Title: Arabidopsis thaliana CHR11 (ISWI chromatin-remodeling complex ATPase CHR11)

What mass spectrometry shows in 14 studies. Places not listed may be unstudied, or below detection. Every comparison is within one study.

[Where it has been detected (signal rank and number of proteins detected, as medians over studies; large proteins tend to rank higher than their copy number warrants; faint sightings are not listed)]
- root: #2000 of 7100 (4 studies, 1300 to 2500)
- seedling: #2800 of 6000 (4 studies, 2300 to 4200)
- seed: #3300 of 7800 (1 study)
- shoot: #2900 of 5000 (2 studies, 2500 to 3400)

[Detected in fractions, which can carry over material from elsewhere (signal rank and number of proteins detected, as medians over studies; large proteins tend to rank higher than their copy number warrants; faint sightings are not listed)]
- leaf nuclei, nuclear extract: #66 of 1600 (1 study)
- leaf, cell wall: #510 of 2300 (1 study)
- inflorescence, nuclei-enriched extract: #840 of 3200 (1 study)
- root, plasma membrane: #1200 of 4800 (1 study)

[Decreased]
- nitrogen starvation vs control with nitrogen — Arabidopsis thaliana Col-0 plants — 2x (n=4)
- nitrogen starvation vs control with nitrogen, in atg5 knockout — Arabidopsis thaliana plants — 2.5x (n=4)
- nitrogen starvation vs control with nitrogen, in atg7 knockout — Arabidopsis thaliana plants — 2.1x (n=4)
- nitrogen starvation vs control with nitrogen, in atg8 nine-gene mutant — Arabidopsis thaliana plants — 2.7x (n=4)